## Homo sapiens Dipeptidase 2 (DPEP2)

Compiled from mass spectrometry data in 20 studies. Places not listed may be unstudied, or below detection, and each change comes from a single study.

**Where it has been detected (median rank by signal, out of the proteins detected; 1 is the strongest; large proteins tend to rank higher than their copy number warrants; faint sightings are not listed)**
• blood plasma; #430 of 840 (7 studies, 260 to 780)
• bronchoalveolar lavage fluid; #900 of 1900 (2 studies, 630 to 1200)
• neutrophils; #2200 of 5000 (1 study)
• sperm; #2600 of 6800 (2 studies, 2200 to 2900)

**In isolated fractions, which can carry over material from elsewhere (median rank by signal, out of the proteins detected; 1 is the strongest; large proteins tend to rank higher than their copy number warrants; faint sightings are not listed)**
• blood plasma, depleted of abundant proteins; #270 of 1300 (4 studies, 120 to 400)
• KG-1a cells, SMA-resistant membranes; #470 of 2700 (1 study)

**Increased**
• subarachnoid hemorrhage vs control, in cerebrospinal fluid from human patients: 1.9x (n=4)

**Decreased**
• large cell neuroendocrine carcinoma vs adenocarcinoma, in early-stage non-small cell lung cancer tumours: 1.5x (n=10)

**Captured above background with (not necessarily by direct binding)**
• miniTurbo-NEDD4-1 proximity labeling vs miniTurbo alone, in streptavidin pull-downs of biotinylated proteins from human T-REx Flp-In HEK293 cells expressing Flag-miniTurbo: quantified only in NEDD4-1 bait (n=2)